**bluR, HTH-type transcriptional repressor BluR, Escherichia coli**

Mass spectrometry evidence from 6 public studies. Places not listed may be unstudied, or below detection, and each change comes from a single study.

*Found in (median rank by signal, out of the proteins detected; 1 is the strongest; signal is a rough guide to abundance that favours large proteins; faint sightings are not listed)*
biofilm [rank 850 of 2400 (1 study)]
cultured cells [rank 1400 of 2100 (3 studies, 1300 to 1700)]

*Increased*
Escherichia coli ATCC 25922 grown to early stationary phase in Mueller-Hinton broth; nitroxoline-resistant mutant M1 vs wild type: 1.9-fold (n=4)
Escherichia coli K-12 MG1655 cultures; lon E240K suppressor vs rnpA49 parent, both at 40 C: 1.7-fold (n=2)
Escherichia coli K-12 MG1655 cultures; 5x rnpA49 amplification vs rnpA49 parent, both at 40 C: 1.7-fold (n=2)